**Dmel\CG9021, LP05310p, Drosophila melanogaster [Q9VML5]**

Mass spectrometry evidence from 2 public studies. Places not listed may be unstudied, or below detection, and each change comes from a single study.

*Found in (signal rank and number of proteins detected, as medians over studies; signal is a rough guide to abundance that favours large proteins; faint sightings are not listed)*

prepupa: no. 230 of 6900 (1 study)
midgut: no. 480 of 2400 (1 study)

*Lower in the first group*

+2 h RPF vs 0 h RPF [midguts of w1118 Drosophila melanogaster animals]: 2.5x (n=4)